mnmA (tRNA-specific 2-thiouridylase MnmA) in Zymomonas mobilis

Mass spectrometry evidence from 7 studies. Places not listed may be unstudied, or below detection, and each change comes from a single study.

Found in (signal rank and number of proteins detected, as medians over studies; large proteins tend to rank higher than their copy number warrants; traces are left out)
- cultured cells | #550 of 1500 (7 studies, 370 to 680)

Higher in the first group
- extracellular fraction (culture supernatant) of Zymomonas mobilis ZM4 expressing Caulobacter crescentus glycosyl hydrolase GH3; sucrose-adapted growth vs glucose growth: 1.6× (n=3)

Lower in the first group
- cell pellets of Zymomonas mobilis ZM4 expressing Caulobacter crescentus glycosyl hydrolase GH3; cellobiose-adapted growth vs glucose growth: 1.8× (n=3)